**CG31653 Uncharacterized protein, isoform G in Drosophila melanogaster**

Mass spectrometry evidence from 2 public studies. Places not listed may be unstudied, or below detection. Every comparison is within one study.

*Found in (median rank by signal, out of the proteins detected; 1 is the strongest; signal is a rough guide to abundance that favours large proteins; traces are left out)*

* larva: #2700 of 5000 (1 study)
* prepupa: #3200 of 6900 (1 study)

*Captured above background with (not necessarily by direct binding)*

* anti-GFP pull-downs from salivary glands of third instar Drosophila melanogaster larvae | MIM-Emerald pull-down vs yw control pull-down | 4.5-fold (n=4)